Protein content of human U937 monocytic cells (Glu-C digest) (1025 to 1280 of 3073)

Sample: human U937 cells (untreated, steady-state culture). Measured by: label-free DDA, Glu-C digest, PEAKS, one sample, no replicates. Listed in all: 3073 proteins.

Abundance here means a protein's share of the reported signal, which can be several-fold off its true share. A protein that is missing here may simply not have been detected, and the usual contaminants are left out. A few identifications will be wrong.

Leukosialin (SPN): 110 ppm; Serine/threonine-protein phosphatase 4 regulatory subunit 2 (PPP4R2): 110 ppm; Inositol monophosphatase 1 (IMPA1): 110 ppm; Protein THEM6 (THEM6): 110 ppm; BH3-interacting domain death agonist (BID): 110 ppm; Protein SCO1 homolog, mitochondrial (SCO1): 110 ppm; Regulator of nonsense transcripts 3B (UPF3B): 110 ppm; Parafibromin (CDC73): 110 ppm; Probable ATP-dependent RNA helicase DDX23 (DDX23): 110 ppm; Multifunctional procollagen lysine hydroxylase and glycosyltransferase LH3 (PLOD3): 110 ppm; Kinesin-like protein KIF14 (KIF14): 110 ppm; Kinesin-like protein KIF11 (KIF11): 110 ppm; Suppressor of SWI4 1 homolog (PPAN): 110 ppm; 3'-5' exoribonuclease 1 (ERI1): 110 ppm; Succinate dehydrogenase [ubiquinone] iron-sulfur subunit, mitochondrial (SDHB): 110 ppm; BUB3-interacting and GLEBS motif-containing protein ZNF207 (ZNF207): 110 ppm; Elongin-C (ELOC): 110 ppm.
HEAT repeat-containing protein 1 (HEATR1): 110 ppm; Carnitine O-palmitoyltransferase 2, mitochondrial (CPT2): 110 ppm; Bifunctional 3'-phosphoadenosine 5'-phosphosulfate synthase 1 (PAPSS1): 110 ppm; E3 SUMO-protein ligase RanBP2 (RANBP2): 110 ppm; Beta-arrestin-1 (ARRB1): 110 ppm; General transcription factor IIF subunit 2 (GTF2F2): 110 ppm; GRB10-interacting GYF protein 2 (GIGYF2): 110 ppm; E3 ubiquitin-protein ligase TRIM65 (TRIM65): 100 ppm; Ras-related protein Rab-11B (RAB11B): 100 ppm; Beta-catenin-like protein 1 (CTNNBL1): 100 ppm; Kinesin-like protein KIF2A (KIF2A): 100 ppm; CCAAT/enhancer-binding protein zeta (CEBPZ): 100 ppm; Proline-serine-threonine phosphatase-interacting protein 1 (PSTPIP1): 100 ppm; Vacuolar protein sorting-associated protein 18 homolog (VPS18): 100 ppm; Transferrin receptor protein 1 (TFRC): 100 ppm; 2',5'-phosphodiesterase 12 (PDE12): 100 ppm; Cathepsin Z (CTSZ): 100 ppm.
RNA-binding protein 39 (RBM39): 100 ppm; Cytochrome c oxidase subunit 6C (COX6C): 100 ppm; Dynamin-like GTPase OPA1, mitochondrial (OPA1): 100 ppm; Phospholysine phosphohistidine inorganic pyrophosphate phosphatase (LHPP): 100 ppm; PRA1 family protein 3 (ARL6IP5): 100 ppm; Protein transport protein Sec16A (SEC16A): 100 ppm; DNA-directed RNA polymerase II subunit RPB3 (POLR2C): 100 ppm; GA-binding protein alpha chain (GABPA): 100 ppm; Small nuclear ribonucleoprotein-associated proteins B and B' (SNRPB): 100 ppm; Acyl-protein thioesterase 2 (LYPLA2): 100 ppm; Oxysterol-binding protein 1 (OSBP): 100 ppm; Mitochondrial adenyl nucleotide antiporter SLC25A24 (SLC25A24): 100 ppm; Negative elongation factor B (NELFB): 100 ppm; Nucleolar complex protein 3 homolog (NOC3L): 100 ppm; NADH dehydrogenase [ubiquinone] 1 alpha subcomplex subunit 13 (NDUFA13): 100 ppm; Pre-B-cell leukemia transcription factor-interacting protein 1 (PBXIP1): 99 ppm; ATP-dependent clpX-like chaperone, mitochondrial (CLPX): 99 ppm.
Mineralocorticoid receptor (NR3C2): 99 ppm; Splicing factor 3B subunit 4 (SF3B4): 99 ppm; FYN-binding protein 1 (FYB1): 99 ppm; Cytosolic 5'-nucleotidase 3A (NT5C3A): 99 ppm; Stomatin (STOM): 99 ppm; Core histone macro-H2A.1 (MACROH2A1): 99 ppm; 6-phosphogluconolactonase (PGLS): 98 ppm; Talin-2 (TLN2): 98 ppm; Mitogen-activated protein kinase 1 (MAPK1): 98 ppm; Ubiquitin-conjugating enzyme E2 D2 (UBE2D2): 98 ppm; ATP synthase peripheral stalk subunit OSCP, mitochondrial (ATP5PO): 98 ppm; Protein LZIC (LZIC): 98 ppm; Interferon-induced GTP-binding protein Mx2 (MX2): 98 ppm; Endoribonuclease LACTB2 (LACTB2): 98 ppm; Dynactin subunit 2 (DCTN2): 98 ppm; Protein-tyrosine kinase 2-beta (PTK2B): 97 ppm; Alpha-ketoglutarate dehydrogenase component 4 (KGD4): 97 ppm.
Small ribosomal subunit protein eS8 (RPS8): 97 ppm; Vesicle-associated membrane protein-associated protein A (VAPA): 96 ppm; Nuclear receptor-binding protein (NRBP1): 96 ppm; ER membrane protein complex subunit 8 (EMC8): 96 ppm; UBX domain-containing protein 4 (UBXN4): 96 ppm; Histone H2B type 3-B (H2BC26): 96 ppm; General transcription factor 3C polypeptide 6 (GTF3C6): 96 ppm; Thymidylate synthase (TYMS): 96 ppm; Importin subunit alpha-3 (KPNA4): 96 ppm; Biorientation of chromosomes in cell division protein 1-like 1 (BOD1L1): 96 ppm; Huntingtin-interacting protein K (HYPK): 95 ppm; 26S proteasome non-ATPase regulatory subunit 1 (PSMD1): 95 ppm; SAM and SH3 domain-containing protein 3 (SASH3): 95 ppm; Deubiquitinating protein VCPIP1 (VCPIP1): 95 ppm; UPF0488 protein C8orf33 (C8orf33): 95 ppm; Nucleolar complex protein 2 homolog (NOC2L): 94 ppm; Cation-dependent mannose-6-phosphate receptor (M6PR): 94 ppm.
Small ribosomal subunit protein uS8 (RPS15A): 94 ppm; Chaperone Ric-8A (RIC8A): 94 ppm; G-rich sequence factor 1 (GRSF1): 93 ppm; WAS/WASL-interacting protein family member 1 (WIPF1): 93 ppm; Replication factor C subunit 4 (RFC4): 93 ppm; Lysosomal-associated transmembrane protein 5 (LAPTM5): 93 ppm; Proteasome subunit alpha type-6 (PSMA6): 93 ppm; Homer protein homolog 3 (HOMER3): 92 ppm; RNA polymerase-associated protein RTF1 homolog (RTF1): 92 ppm; Monofunctional C1-tetrahydrofolate synthase, mitochondrial (MTHFD1L): 92 ppm; Replication termination factor 2 (RTF2): 92 ppm; Syntaxin-binding protein 2 (STXBP2): 92 ppm; Persulfide dioxygenase ETHE1, mitochondrial (ETHE1): 92 ppm; Serine/threonine-protein kinase 4 (STK4): 91 ppm; Transcription elongation factor A protein 1 (TCEA1): 91 ppm; Cell division cycle and apoptosis regulator protein 1 (CCAR1): 91 ppm; MARCKS-related protein (MARCKSL1): 90 ppm.
WD40 repeat-containing protein SMU1 (SMU1): 90 ppm; 2,4-dienoyl-CoA reductase [(3E)-enoyl-CoA-producing], mitochondrial (DECR1): 90 ppm; S-adenosylmethionine synthase isoform type-2 (MAT2A): 89 ppm; mRNA (2'-O-methyladenosine-N(6)-)-methyltransferase (PCIF1): 89 ppm; Phosphoserine phosphatase (PSPH): 89 ppm; Inhibitor of nuclear factor kappa-B kinase subunit beta (IKBKB): 89 ppm; Isocitrate dehydrogenase [NADP], mitochondrial (IDH2): 88 ppm; N-acetylglucosamine-6-sulfatase (GNS): 88 ppm; Mitotic checkpoint serine/threonine-protein kinase BUB1 beta (BUB1B): 88 ppm; Ras-related protein Rab-32 (RAB32): 88 ppm; Aldehyde dehydrogenase family 16 member A1 (ALDH16A1): 88 ppm; RNA 3'-terminal phosphate cyclase (RTCA): 88 ppm; Retinoblastoma-associated protein (RB1): 88 ppm; UDP-N-acetylhexosamine pyrophosphorylase-like protein 1 (UAP1L1): 87 ppm; Ubiquitin-conjugating enzyme E2 J1 (UBE2J1): 87 ppm; Zinc finger ZZ-type and EF-hand domain-containing protein 1 (ZZEF1): 87 ppm; Large ribosomal subunit protein mL54 (MRPL54): 87 ppm.
Spliceosome-associated protein CWC27 homolog (CWC27): 86 ppm; Mitochondrial import inner membrane translocase subunit TIM50 (TIMM50): 86 ppm; Beta/gamma crystallin domain-containing protein 1 (CRYBG1): 86 ppm; Ran GTPase-activating protein 1 (RANGAP1): 86 ppm; Protein FAM114A2 (FAM114A2): 86 ppm; DnaJ homolog subfamily B member 11 (DNAJB11): 85 ppm; Thioredoxin domain-containing protein 12 (TXNDC12): 85 ppm; Non-POU domain-containing octamer-binding protein (NONO): 85 ppm; Integrin-linked kinase-associated serine/threonine phosphatase 2C (ILKAP): 85 ppm; Ribosome biogenesis protein BOP1 (BOP1): 85 ppm; ATPase GET3 (GET3): 84 ppm; G patch domain-containing protein 8 (GPATCH8): 84 ppm; Epidermal growth factor receptor substrate 15 (EPS15): 84 ppm; Mothers against decapentaplegic homolog 4 (SMAD4): 84 ppm; WD repeat-containing protein 43 (WDR43): 84 ppm; Large ribosomal subunit protein mL46 (MRPL46): 84 ppm; Golgi-associated PDZ and coiled-coil motif-containing protein (GOPC): 84 ppm.
Ribose-phosphate pyrophosphokinase 2 (PRPS2): 83 ppm; Acetyl-coenzyme A synthetase, cytoplasmic (ACSS2): 83 ppm; Protein HEXIM1 (HEXIM1): 83 ppm; ADP-ribosylation factor 3 (ARF3): 83 ppm; Pseudouridylate synthase 7 homolog (PUS7): 83 ppm; ER membrane protein complex subunit 1 (EMC1): 83 ppm; Zinc finger matrin-type protein 2 (ZMAT2): 83 ppm; Neurobeachin-like protein 2 (NBEAL2): 83 ppm; Transcriptional repressor p66-alpha (GATAD2A): 82 ppm; Endoplasmic reticulum metallopeptidase 1 (ERMP1): 82 ppm; AP-2 complex subunit alpha-1 (AP2A1): 82 ppm; Mitochondrial fission 1 protein (FIS1): 82 ppm; 26S proteasome non-ATPase regulatory subunit 2 (PSMD2): 82 ppm; Oxygen-dependent coproporphyrinogen-III oxidase, mitochondrial (CPOX): 82 ppm; Aminoacylase-1 (ACY1): 82 ppm; GPI-anchor transamidase component PIGS (PIGS): 82 ppm; Ras GTPase-activating-like protein IQGAP2 (IQGAP2): 82 ppm.
N(6)-adenosine-methyltransferase catalytic subunit METTL3 (METTL3): 82 ppm; Eukaryotic translation elongation factor 1 epsilon-1 (EEF1E1): 82 ppm; Cartilage-associated protein (CRTAP): 81 ppm; YY1-associated factor 2 (YAF2): 81 ppm; RNA-binding protein PNO1 (PNO1): 81 ppm; DNA polymerase alpha catalytic subunit (POLA1): 81 ppm; Small ribosomal subunit protein uS17m (MRPS17): 81 ppm; Glycerol kinase (GK): 81 ppm; Endoplasmic reticulum-Golgi intermediate compartment protein 3 (ERGIC3): 80 ppm; MICOS complex subunit MIC26 (APOO): 80 ppm; RAS guanyl-releasing protein 2 (RASGRP2): 80 ppm; SR-related and CTD-associated factor 8 (SCAF8): 80 ppm; ATP-dependent DNA/RNA helicase DHX36 (DHX36): 79 ppm; Glyoxylate reductase/hydroxypyruvate reductase (GRHPR): 79 ppm; PAT complex subunit CCDC47 (CCDC47): 79 ppm; Ras-related protein Rab-27A (RAB27A): 79 ppm; Large ribosomal subunit protein eL34 (RPL34): 79 ppm.
Transmembrane emp24 domain-containing protein 3 (TMED3): 78 ppm; Dual E2 ubiquitin-conjugating enzyme/E3 ubiquitin-protein ligase BIRC6 (BIRC6): 78 ppm; Mitochondrial import inner membrane translocase subunit Tim8 B (TIMM8B): 78 ppm; Beta-arrestin-2 (ARRB2): 78 ppm; Superkiller complex protein 8 (SKIC8): 78 ppm; Pre-mRNA-splicing factor ISY1 homolog (ISY1): 78 ppm; Nectin-1 (NECTIN1): 78 ppm; Delta(24)-sterol reductase (DHCR24): 77 ppm; Transmembrane emp24 domain-containing protein 2 (TMED2): 77 ppm; Neurogranin (NRGN): 77 ppm; Glycophorin-C (GYPC): 77 ppm; Ras association domain-containing protein 2 (RASSF2): 77 ppm; Cleavage and polyadenylation specificity factor subunit 5 (NUDT21): 77 ppm; CCR4-NOT transcription complex subunit 9 (CNOT9): 77 ppm; 26S proteasome non-ATPase regulatory subunit 9 (PSMD9): 77 ppm; Casein kinase II subunit beta (CSNK2B): 76 ppm; Allograft inflammatory factor 1 (AIF1): 76 ppm.
Biogenesis of lysosome-related organelles complex 1 subunit 2 (BLOC1S2): 76 ppm; U4/U6 small nuclear ribonucleoprotein Prp31 (PRPF31): 76 ppm; Spliceosome RNA helicase DDX39B (DDX39B): 75 ppm; CTD small phosphatase-like protein 2 (CTDSPL2): 75 ppm; ATP-binding cassette sub-family E member 1 (ABCE1): 75 ppm; Syntaxin-8 (STX8): 75 ppm; EH domain-containing protein 1 (EHD1): 75 ppm; Isochorismatase domain-containing protein 2 (ISOC2): 75 ppm; ATP-dependent RNA helicase DHX15 (DHX15): 75 ppm; DnaJ homolog subfamily C member 5 (DNAJC5): 75 ppm; Ras-related protein Rab-14 (RAB14): 75 ppm; Phosphoglucomutase-1 (PGM1): 75 ppm; Ribonucleases P/MRP protein subunit POP1 (POP1): 74 ppm; Gamma-soluble NSF attachment protein (NAPG): 74 ppm; Large ribosomal subunit protein uL18m (MRPL18): 74 ppm; Ubiquitin-conjugating enzyme E2 variant 2 (UBE2V2): 74 ppm; G-patch domain and KOW motifs-containing protein (GPKOW): 73 ppm.
Translation initiation factor eIF2B subunit gamma (EIF2B3): 73 ppm; Mitochondrial-processing peptidase subunit beta (PMPCB): 73 ppm; RNA cytidine acetyltransferase (NAT10): 73 ppm; Peptidyl-prolyl cis-trans isomerase D (PPID): 73 ppm; Peptidyl-prolyl cis-trans isomerase FKBP5 (FKBP5): 73 ppm; Ribosomal protein S6 kinase alpha-3 (RPS6KA3): 73 ppm; Serine/threonine-protein phosphatase 1 regulatory subunit 10 (PPP1R10): 72 ppm; Nucleolar protein 11 (NOL11): 72 ppm; Peroxisomal membrane protein PEX16 (PEX16): 72 ppm; Mitochondrial disaggregase (CLPB): 72 ppm; RNA-binding protein 14 (RBM14): 72 ppm; Calcium-regulated heat-stable protein 1 (CARHSP1): 72 ppm; Phosphoribosyl pyrophosphate synthase-associated protein 1 (PRPSAP1): 72 ppm; Ribonuclease P protein subunit p30 (RPP30): 71 ppm; Ras-related protein Rap-1A (RAP1A): 71 ppm; U6 snRNA-associated Sm-like protein LSm2 (LSM2): 71 ppm; Tubulin-specific chaperone E (TBCE): 71 ppm.
DNA-directed RNA polymerase II subunit RPB2 (POLR2B): 71 ppm; Phosphopentomutase (PGM2): 71 ppm; DNA-directed RNA polymerases I, II, and III subunit RPABC2 (POLR2F): 70 ppm; RILP-like protein 2 (RILPL2): 70 ppm; Tubulin gamma-1 chain (TUBG1): 70 ppm; Coiled-coil domain-containing protein 6 (CCDC6): 70 ppm; cAMP-regulated phosphoprotein 19 (ARPP19): 69 ppm; 28 kDa heat- and acid-stable phosphoprotein (PDAP1): 69 ppm; Cytochrome c1, heme protein, mitochondrial (CYC1): 69 ppm; COMM domain-containing protein 8 (COMMD8): 69 ppm; Kanadaptin (SLC4A1AP): 69 ppm; Tetratricopeptide repeat protein 4 (TTC4): 69 ppm; Dipeptidyl peptidase 9 (DPP9): 69 ppm; TP53-binding protein 1 (TP53BP1): 69 ppm; 14 kDa phosphohistidine phosphatase (PHPT1): 69 ppm; C-type lectin domain family 11 member A (CLEC11A): 69 ppm; Anamorsin (CIAPIN1): 69 ppm.
RNA-binding protein 42 (RBM42): 69 ppm; Puromycin-sensitive aminopeptidase (NPEPPS): 68 ppm; Argininosuccinate lyase (ASL): 68 ppm; Single-stranded DNA-binding protein, mitochondrial (SSBP1): 68 ppm; Abscission/NoCut checkpoint regulator (ZFYVE19): 68 ppm; Small ribosomal subunit protein mS35 (MRPS35): 68 ppm; Signal peptidase complex subunit 2 (SPCS2): 68 ppm; Cohesin subunit SA-2 (STAG2): 68 ppm; Rap1 GTPase-GDP dissociation stimulator 1 (RAP1GDS1): 67 ppm; E3 ubiquitin-protein ligase LRSAM1 (LRSAM1): 67 ppm; COP9 signalosome complex subunit 1 (GPS1): 67 ppm; Large ribosomal subunit protein uL23 (RPL23A): 67 ppm; Splicing factor, suppressor of white-apricot homolog (SFSWAP): 67 ppm; Translation initiation factor eIF2B subunit epsilon (EIF2B5): 67 ppm; Leupaxin (LPXN): 67 ppm; Condensin complex subunit 1 (NCAPD2): 67 ppm; E3 ubiquitin-protein ligase KCMF1 (KCMF1): 66 ppm.
SUMO-activating enzyme subunit 1 (SAE1): 66 ppm.